Tc00.1047053504147.70, Uncharacterized protein in Trypanosoma cruzi [Q4DZN8]

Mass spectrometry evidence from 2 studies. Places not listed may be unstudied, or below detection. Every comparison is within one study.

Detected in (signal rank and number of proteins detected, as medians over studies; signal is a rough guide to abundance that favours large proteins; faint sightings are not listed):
  epimastigotes; rank 680 of 7500 (1 study)
  cultured cells; rank 510 of 1900 (1 study)
  trypomastigotes; rank 830 of 3400 (1 study)
  amastigotes; rank 960 of 4700 (1 study)
  cultured cells; rank 630 of 1900 (1 study)